Title: HexCer 18:0;O2/26:0

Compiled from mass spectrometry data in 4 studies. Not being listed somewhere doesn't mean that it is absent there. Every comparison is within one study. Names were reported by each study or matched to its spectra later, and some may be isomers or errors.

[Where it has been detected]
- blood plasma (Homo sapiens)	2 studies
- liver (Homo sapiens)	1 study
- urine (Homo sapiens)	1 study
- RAW264.7 cells (Mus musculus)	1 study
- liver (Mus musculus)	1 study
- liver tumor (Mus musculus)	1 study

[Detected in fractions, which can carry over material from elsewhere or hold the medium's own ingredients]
- RAW264.7 cells, plasma membrane (Mus musculus)	1 study